## Arabidopsis thaliana At1g63770, Peptidase M1 family protein

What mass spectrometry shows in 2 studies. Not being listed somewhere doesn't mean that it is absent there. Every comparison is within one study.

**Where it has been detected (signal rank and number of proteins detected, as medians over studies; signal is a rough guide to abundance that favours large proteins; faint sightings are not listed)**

  seed; #150 of 1400 (1 study)

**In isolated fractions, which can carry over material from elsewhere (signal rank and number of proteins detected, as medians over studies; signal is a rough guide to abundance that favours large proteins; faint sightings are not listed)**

  leaf, ammonium sulfate fraction; #120 of 1300 (1 study)

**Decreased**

  72 h vs 48 h after imbibition, in seeds of Arabidopsis thaliana Col-0: 1.6× (n=3)